== Homo sapiens Q59ED7, NADPH--hemoprotein reductase ==

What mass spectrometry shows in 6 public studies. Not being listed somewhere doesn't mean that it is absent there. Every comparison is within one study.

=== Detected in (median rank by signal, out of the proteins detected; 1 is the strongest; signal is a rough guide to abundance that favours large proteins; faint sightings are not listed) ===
• liver microtissues [no. 200 of 1300 (1 study)]
• craniopharyngioma [no. 560 of 5300 (1 study)]
• hTERT-BJ-5ta fibroblasts [no. 590 of 2300 (1 study)]
• T2 cells [no. 1300 of 4700 (1 study)]
• coronary artery smooth muscle cells [no. 1700 of 3600 (2 studies, 1700 to 1800)]